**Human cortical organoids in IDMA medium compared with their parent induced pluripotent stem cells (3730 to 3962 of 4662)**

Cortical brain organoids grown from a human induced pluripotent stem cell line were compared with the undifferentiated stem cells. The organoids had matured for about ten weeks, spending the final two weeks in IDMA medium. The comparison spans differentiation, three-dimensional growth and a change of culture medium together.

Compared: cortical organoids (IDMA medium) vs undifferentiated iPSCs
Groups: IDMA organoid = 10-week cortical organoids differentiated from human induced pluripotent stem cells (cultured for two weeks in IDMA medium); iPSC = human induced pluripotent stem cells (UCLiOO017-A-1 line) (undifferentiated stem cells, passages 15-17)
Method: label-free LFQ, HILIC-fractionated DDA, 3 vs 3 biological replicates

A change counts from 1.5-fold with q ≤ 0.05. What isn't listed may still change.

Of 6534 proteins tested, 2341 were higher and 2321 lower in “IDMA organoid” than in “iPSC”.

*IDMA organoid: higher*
Golgi-associated plant pathogenesis-related protein 1 (GLIPR2) [Q9H4G4]: 2.2x; Homer protein homolog 2 (HOMER2) [Q9NSB8]: 2.2x; Long-chain fatty acid transport protein 4 (SLC27A4) [Q6P1M0]: 2.2x; STE20-related kinase adapter protein alpha (STRADA) [Q7RTN6]: 2.2x; Protein NipSnap homolog 1 (NIPSNAP1) [Q9BPW8]: 2.2x; Programmed cell death protein 6 (PDCD6) [O75340]: 2.2x; Rap guanine nucleotide exchange factor 1 (RAPGEF1) [Q13905]: 2.2x; Glycerol-3-phosphate acyltransferase 4 (GPAT4) [Q86UL3]: 2.2x; Ubiquitin-like protein 4A (UBL4A) [P11441]: 2.2x; FAS-associated factor 2 (FAF2) [Q96CS3]: 2.2x; Epsin-2 (EPN2) [O95208]: 2.2x; Tyrosine-protein kinase CSK (CSK) [P41240]: 2.2x; Zinc finger MYND domain-containing protein 11 (ZMYND11) [Q15326]: 2.2x; Transmembrane emp24 domain-containing protein 4 (TMED4) [Q7Z7H5]: 2.2x; Clusterin (CLU) [P10909]: 2.2x; Myc box-dependent-interacting protein 1 (BIN1) [O00499]: 2.2x; MOB kinase activator 2 (MOB2) [Q70IA6]: 2.2x; Golgi reassembly-stacking protein 2 (GORASP2) [Q9H8Y8]: 2.2x; Xyloside xylosyltransferase 1 (XXYLT1) [Q8NBI6]: 2.2x; NF-kappa-B inhibitor-interacting Ras-like protein 2 (NKIRAS2) [Q9NYR9]: 2.2x; Glutamine amidotransferase-like class 1 domain-containing protein 3, mitochondrial (GATD3) [P0DPI2]: 2.2x; Probable proline--tRNA ligase, mitochondrial (PARS2) [Q7L3T8]: 2.2x; Constitutive coactivator of peroxisome proliferator-activated receptor gamma (FAM120B) [Q96EK7]: 2.2x; Acyl-CoA-binding domain-containing protein 5 (ACBD5) [Q5T8D3]: 2.2x; Cytochrome b-c1 complex subunit Rieske, mitochondrial (UQCRFS1/UQCRFS1P1) [P47985]: 2.2x; Transmembrane protein 263 (TMEM263) [Q8WUH6]: 2.2x; Nuclear receptor-binding protein (NRBP1) [F8W6G1]: 2.2x; TSC22 domain family protein 1 (TSC22D1) [Q15714]: 2.2x.
Obg-like ATPase 1 (OLA1) [Q9NTK5]: 2.2x; NADH dehydrogenase [ubiquinone] iron-sulfur protein 5 (NDUFS5) [O43920]: 2.2x; NADH dehydrogenase [ubiquinone] 1 beta subcomplex subunit 5, mitochondrial (NDUFB5) [O43674]: 2.2x; Protein VAC14 homolog (VAC14) [Q08AM6]: 2.2x; Mitogen-activated protein kinase 7 (MAPK7) [Q13164]: 2.2x; ATP synthase F(0) complex subunit g, mitochondrial (ATP5MG) [O75964]: 2.2x; UDP-N-acetylglucosamine--peptide N-acetylglucosaminyltransferase 110 kDa subunit (OGT) [O15294]: 2.2x; Sorting and assembly machinery component 50 homolog (SAMM50) [Q9Y512]: 2.2x; Stromal membrane-associated protein 1 (SMAP1) [Q8IYB5]: 2.2x; Protein FAM3C (FAM3C) [Q92520]: 2.2x; Store-operated calcium entry-associated regulatory factor (SARAF) [Q96BY9]: 2.2x; Hepatocyte growth factor-regulated tyrosine kinase substrate (HGS) [O14964]: 2.2x; Ribosomal protein S6 kinase alpha-3 (RPS6KA3) [P51812]: 2.2x; Vacuolar protein sorting-associated protein 16 homolog (VPS16) [Q9H269]: 2.2x; Mitochondrial carrier homolog 1 (MTCH1) [Q9NZJ7]: 2.2x; Methylenetetrahydrofolate reductase (NADPH) (MTHFR) [P42898]: 2.2x; Serine/threonine-protein kinase TAO2 (TAOK2) [Q9UL54]: 2.2x; NADH dehydrogenase [ubiquinone] 1 alpha subcomplex assembly factor 4 (NDUFAF4) [Q9P032]: 2.1x; Galactokinase (GALK1) [P51570]: 2.1x; Mitochondrial import receptor subunit TOM70 (TOMM70) [O94826]: 2.1x; RAB11-binding protein RELCH (RELCH) [Q9P260]: 2.1x; Uncharacterized protein C1orf21 (C1orf21) [Q9H246]: 2.1x; Bridge-like lipid transfer protein family member 3A (BLTP3A) [Q6BDS2]: 2.1x; BLOC-1-related complex subunit 6 (BORCS6) [Q96GS4]: 2.1x; Rho GTPase-activating protein 5 (ARHGAP5) [Q13017]: 2.1x; Spectrin beta chain, non-erythrocytic 1 (SPTBN1) [Q01082]: 2.1x; Semaphorin-3A (SEMA3A) [Q14563]: 2.1x; Protein MON2 homolog (MON2) [Q7Z3U7]: 2.1x.
Gamma-soluble NSF attachment protein (NAPG) [Q99747]: 2.1x; Large ribosomal subunit protein mL66 (MRPS18A) [Q9NVS2]: 2.1x; Vacuolar protein sorting-associated protein 33A (VPS33A) [Q96AX1]: 2.1x; Calpain small subunit 1 (CAPNS1) [P04632]: 2.1x; NADH-ubiquinone oxidoreductase 75 kDa subunit, mitochondrial (NDUFS1) [P28331]: 2.1x; EGF-like repeat and discoidin I-like domain-containing protein 3 (EDIL3) [O43854]: 2.1x; Adenylate kinase isoenzyme 5 (AK5) [Q9Y6K8]: 2.1x; Phosphatidylinositol-binding clathrin assembly protein (PICALM) [Q13492]: 2.1x; Phenylalanine--tRNA ligase alpha subunit (FARSA) [Q9Y285]: 2.1x; Cytoplasmic protein NCK2 (NCK2) [O43639]: 2.1x; Serine/threonine-protein phosphatase 4 catalytic subunit (PPP4C) [P60510]: 2.1x; Malignant T-cell-amplified sequence 1 (MCTS1) [Q9ULC4]: 2.1x; Serine/threonine-protein kinase OSR1 (OXSR1) [O95747]: 2.1x; Isobutyryl-CoA dehydrogenase, mitochondrial (ACAD8) [Q9UKU7]: 2.1x; Iron-sulfur cluster assembly enzyme ISCU (ISCU) [Q9H1K1]: 2.1x; Myotubularin-related protein 9 (MTMR9) [Q96QG7]: 2.1x; Clathrin light chain B (CLTB) [P09497]: 2.1x; ATPase WRNIP1 (WRNIP1) [Q96S55]: 2.1x; Prolow-density lipoprotein receptor-related protein 1 (LRP1) [Q07954]: 2.1x; Phosphoglycerate kinase 1 (PGK1) [P00558]: 2.1x; Charged multivesicular body protein 1a (CHMP1A) [Q9HD42]: 2.1x; Mitochondrial fission factor (MFF) [Q9GZY8]: 2.1x; Intersectin-1 (ITSN1) [Q15811]: 2.1x; AP-3 complex subunit mu-2 (AP3M2) [P53677]: 2.1x; Ubiquitin-conjugating enzyme E2 N (UBE2N/UBE2NL) [P61088]: 2.1x; Ubiquitin carboxyl-terminal hydrolase 47 (USP47) [Q96K76]: 2.1x; DCC-interacting protein 13-beta (APPL2) [Q8NEU8]: 2.1x; Glutathione synthetase (GSS) [P48637]: 2.1x.
NAD-dependent protein deacetylase sirtuin-3, mitochondrial (SIRT3) [Q9NTG7]: 2.1x; Signal transducing adapter molecule 1 (STAM) [Q92783]: 2.1x; Haloacid dehalogenase-like hydrolase domain-containing protein 2 (HDHD2) [Q9H0R4]: 2.1x; Disabled homolog 2-interacting protein (DAB2IP) [Q5VWQ8]: 2.1x; Vacuolar protein sorting-associated protein 33B (VPS33B) [Q9H267]: 2.1x; Soluble lamin-associated protein of 75 kDa (FAM169A) [Q9Y6X4]: 2.1x; Methylmalonyl-CoA mutase, mitochondrial (MMUT) [P22033]: 2.1x; Ras-related protein Rab-7a (RAB7A) [P51149]: 2x; Cytochrome b5 type B (CYB5B) [O43169]: 2x; Amyloid beta precursor protein binding family B member 1 (APBB1) [O00213]: 2x; Calsyntenin-1 (CLSTN1) [O94985]: 2x; Peptidyl-prolyl cis-trans isomerase H (PPIH) [O43447]: 2x; 2',5'-phosphodiesterase 12 (PDE12) [Q6L8Q7]: 2x; Transmembrane protein 205 (TMEM205) [Q6UW68]: 2x; DDB1- and CUL4-associated factor 7 (DCAF7) [P61962]: 2x; Mitochondrial outer membrane protein SLC25A46 (SLC25A46) [Q96AG3]: 2x; Presequence protease, mitochondrial (PITRM1) [Q5JRX3]: 2x; ADP-ribosylation factor-like protein 2-binding protein (ARL2BP) [Q9Y2Y0]: 2x; Putative phospholipase B-like 2 (PLBD2) [Q8NHP8]: 2x; EH domain-containing protein 3 (EHD3) [Q9NZN3]: 2x; Lipoamide acyltransferase component of branched-chain alpha-keto acid dehydrogenase complex, mitochondrial (DBT) [P11182]: 2x; Histone H3.3 (H3-3A/H3-5) [P84243]: 2x; Kinesin-like protein KIF3C (KIF3C) [O14782]: 2x; E3 ubiquitin-protein ligase CHIP (STUB1) [Q9UNE7]: 2x; Pyruvate dehydrogenase protein X component, mitochondrial (PDHX) [O00330]: 2x; Serine/threonine-protein kinase WNK2 (WNK2) [Q9Y3S1]: 2x; DCN1-like protein 1 (DCUN1D1) [Q96GG9]: 2x; ADP-ribosylation factor-like protein 3 (ARL3) [P36405]: 2x.
Dynamin-2 (DNM2) [P50570]: 2x; Asparaginyl-tRNA synthetase (NARS2) [Q96I59]: 2x; Superoxide dismutase [Cu-Zn] (SOD1) [P00441]: 2x; Capping protein, Arp2/3 and myosin-I linker protein 2 (CARMIL2) [Q6F5E8]: 2x.

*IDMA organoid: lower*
Transportin-1 (TNPO1) [Q92973]: 2.2x; Translocation protein SEC63 homolog (SEC63) [Q9UGP8]: 2.2x; Cancer-related nucleoside-triphosphatase (NTPCR) [Q9BSD7]: 2.2x; Glycolipid transfer protein (GLTP) [Q9NZD2]: 2.2x; E3 ubiquitin-protein ligase TRIM33 (TRIM33) [Q9UPN9]: 2.2x; Deoxyhypusine synthase (DHPS) [P49366]: 2.2x; RalA-binding protein 1 (RALBP1) [Q15311]: 2.2x; 12S rRNA N(4)-cytidine methyltransferase METTL15 (METTL15) [A6NJ78]: 2.2x; Protein S100-A13 (S100A13) [Q99584]: 2.2x; ATP-binding cassette sub-family F member 2 (ABCF2) [Q9UG63]: 2.2x; Large ribosomal subunit protein mL41 (MRPL41) [Q8IXM3]: 2.2x; Zyxin (ZYX) [Q15942]: 2.2x; F-box-like/WD repeat-containing protein TBL1XR1 (TBL1XR1) [Q9BZK7]: 2.2x; General transcription factor 3C polypeptide 5 (GTF3C5) [Q9Y5Q8]: 2.2x; p21-activated protein kinase-interacting protein 1 (PAK1IP1) [Q9NWT1]: 2.2x; Adenylate kinase 4, mitochondrial (AK4) [P27144]: 2.2x; Glycogen phosphorylase, liver form (PYGL) [P06737]: 2.2x; Pinin (PNN) [Q9H307]: 2.2x; Caspase-3 (CASP3) [P42574]: 2.2x; Integrin alpha-7 (ITGA7) [Q13683]: 2.2x; Telomerase RNA component interacting RNase (TRIR) [Q9BQ61]: 2.2x; Probable ATP-dependent RNA helicase DHX35 (DHX35) [Q9H5Z1]: 2.2x; General transcription factor 3C polypeptide 2 (GTF3C2) [Q8WUA4]: 2.2x; MYND-type zinc finger-containing chromatin reader ZMYND8 (ZMYND8) [Q9ULU4]: 2.2x; Clathrin interactor 1 (CLINT1) [Q14677]: 2.2x; BET1 homolog (BET1) [O15155]: 2.2x; Small ribosomal subunit protein uS2 (RPSA) [P08865]: 2.2x; Large ribosomal subunit protein uL4m (MRPL4) [Q9BYD3]: 2.2x.
Large ribosomal subunit protein bL20m (MRPL20) [Q9BYC9]: 2.2x; H/ACA ribonucleoprotein complex subunit 2 (NHP2) [Q9NX24]: 2.2x; Nuclear pore complex protein Nup93 (NUP93) [Q8N1F7]: 2.2x; tRNA (adenine(58)-N(1))-methyltransferase non-catalytic subunit TRM6 (TRMT6) [Q9UJA5]: 2.2x; N-alpha-acetyltransferase 25, NatB auxiliary subunit (NAA25) [Q14CX7]: 2.1x; Pre-mRNA-splicing factor ATP-dependent RNA helicase PRP16 (DHX38) [Q92620]: 2.1x; General transcription factor II-I (GTF2I) [P78347]: 2.1x; RNA-binding protein 33 (RBM33) [Q96EV2]: 2.1x; Nuclear RNA export factor 1 (NXF1) [Q9UBU9]: 2.1x; Cleavage stimulation factor subunit 3 (CSTF3) [Q12996]: 2.1x; Actin-binding protein WASF2 (WASF2) [Q9Y6W5]: 2.1x; Liprin-alpha-1 (PPFIA1) [Q13136]: 2.1x; E3 ubiquitin-protein ligase BRE1A (RNF20) [Q5VTR2]: 2.1x; RNA polymerase-associated protein RTF1 homolog (RTF1) [Q92541]: 2.1x; Large ribosomal subunit protein bL27m (MRPL27) [Q9P0M9]: 2.1x; Probable ATP-dependent RNA helicase DDX41 (DDX41) [Q9UJV9]: 2.1x; Lysosomal acid lipase/cholesteryl ester hydrolase (LIPA) [P38571]: 2.1x; Bromodomain-containing protein 4 (BRD4) [O60885]: 2.1x; Phosphoserine aminotransferase (PSAT1) [Q9Y617]: 2.1x; Nucleoporin p54 (NUP54) [Q7Z3B4]: 2.1x; Protein PAT1 homolog 1 (PATL1) [Q86TB9]: 2.1x; Small ribosomal subunit protein RACK1 (RACK1) [P63244]: 2.1x; Large ribosomal subunit protein uL13m (MRPL13) [Q9BYD1]: 2.1x; Aladin (AAAS) [Q9NRG9]: 2.1x; NudC domain-containing protein 2 (NUDCD2) [Q8WVJ2]: 2.1x; TBC1 domain family member 15 (TBC1D15) [Q8TC07]: 2.1x; FAD-dependent oxidoreductase domain-containing protein 1 (FOXRED1) [Q96CU9]: 2.1x; Scaffold attachment factor B1 (SAFB) [Q15424]: 2.1x.
Syntaxin-binding protein 3 (STXBP3) [O00186]: 2.1x; Tyrosine-protein phosphatase non-receptor type 2 (PTPN2) [P17706]: 2.1x; Reticulocalbin-1 (RCN1) [Q15293]: 2.1x; THO complex subunit 2 (THOC2) [Q8NI27]: 2.1x; Tryptophan--tRNA ligase, cytoplasmic (WARS1) [P23381]: 2.1x; Coilin (COIL) [P38432]: 2.1x; Delta(14)-sterol reductase LBR (LBR) [Q14739]: 2.1x; Dystroglycan 1 (DAG1) [Q14118]: 2.1x; Serine/threonine-protein kinase PRP4 homolog (PRP4K) [Q13523]: 2.1x; Endothelial differentiation-related factor 1 (EDF1) [O60869]: 2.1x; Large ribosomal subunit protein eL14 (RPL14) [P50914]: 2.1x; Lupus La protein (SSB) [P05455]: 2.1x; Ribosome production factor 1 (RPF1) [Q9H9Y2]: 2.1x; Tyrosine--tRNA ligase, mitochondrial (YARS2) [Q9Y2Z4]: 2.1x; Small ribosomal subunit protein uS3 (RPS3) [P23396]: 2.1x; Replication protein A 70 kDa DNA-binding subunit (RPA1) [P27694]: 2.1x; Exosome complex component RRP43 (EXOSC8) [Q96B26]: 2.1x; Small ribosomal subunit protein uS17m (MRPS17) [Q9Y2R5]: 2.1x; Large ribosomal subunit protein uL11m (MRPL11) [Q9Y3B7]: 2.1x; Histone acetyltransferase KAT8 (KAT8) [Q9H7Z6]: 2.1x; Pre-mRNA-splicing factor ISY1 homolog (ISY1) [Q9ULR0]: 2.1x; Transcription intermediary factor 1-beta (TRIM28) [Q13263]: 2.1x; SR-related and CTD-associated factor 4 (SCAF4) [O95104]: 2.1x; RNA polymerase II subunit A C-terminal domain phosphatase SSU72 (SSU72) [Q9NP77]: 2.1x; SUMO-conjugating enzyme UBC9 (UBE2I) [P63279]: 2.1x; Synaptophysin-like protein 1 (SYPL1) [Q16563]: 2.1x; Methionine--tRNA ligase, cytoplasmic (MARS1) [P56192]: 2.1x; Tropomyosin alpha-3 chain (TPM3) [P06753]: 2.1x.
Alpha-parvin (PARVA) [Q9NVD7]: 2.1x; cAMP-regulated phosphoprotein 19 (ARPP19) [P56211]: 2.1x; Gamma-tubulin complex component 2 (TUBGCP2) [Q9BSJ2]: 2.1x; Tyrosine-protein kinase Lyn (LYN) [P07948]: 2.1x; Cohesin subunit SA-2 (STAG2) [Q8N3U4]: 2.1x; 60S ribosome subunit biogenesis protein NIP7 homolog (NIP7) [Q9Y221]: 2x; Elongator complex protein 1 (ELP1) [O95163]: 2x; Putative RNA-binding protein Luc7-like 1 (LUC7L) [Q9NQ29]: 2x; GRIP and coiled-coil domain-containing protein 1 (GCC1) [Q96CN9]: 2x; Protein kintoun (DNAAF2) [Q9NVR5]: 2x; OTU domain-containing protein 7B (OTUD7B) [Q6GQQ9]: 2x; Formin-binding protein 1 (FNBP1) [Q96RU3]: 2x; Alanine aminotransferase 2 (GPT2) [Q8TD30]: 2x; AT-rich interactive domain-containing protein 1B (ARID1B) [Q8NFD5]: 2x; Sorbitol dehydrogenase (SORD) [Q00796]: 2x; Amino acid transporter heavy chain SLC3A2 (SLC3A2) [P08195]: 2x; Aminoacyl tRNA synthase complex-interacting multifunctional protein 1 (AIMP1) [Q12904]: 2x; Ephrin type-B receptor 4 (EPHB4) [P54760]: 2x; 60S ribosomal export protein NMD3 (NMD3) [Q96D46]: 2x; BOS complex subunit NOMO2 (NOMO2/NOMO3) [Q5JPE7]: 2x; Vigilin (HDLBP) [Q00341]: 2x; Exostosin-like 2 (EXTL2) [Q9UBQ6]: 2x; Structural maintenance of chromosomes protein 3 (SMC3) [Q9UQE7]: 2x; Integrator complex subunit 11 (INTS11) [Q5TA45]: 2x; Protein cholesin (CHLSN) [Q9BRJ6]: 2x; Large ribosomal subunit protein mL50 (MRPL50) [Q8N5N7]: 2x; tRNA N6-adenosine threonylcarbamoyltransferase (OSGEP) [Q9NPF4]: 2x; ADP-dependent glucokinase (ADPGK) [Q9BRR6]: 2x.
Gamma-tubulin complex component 3 (TUBGCP3) [Q96CW5]: 2x; Large ribosomal subunit protein uL11 (RPL12) [P30050]: 2x; Ribonuclease H2 subunit C (RNASEH2C) [Q8TDP1]: 2x; Endoribonuclease Dicer (DICER1) [Q9UPY3]: 2x; tRNA (guanine(37)-N(1))-methyltransferase (TRMT5) [Q32P41]: 2x.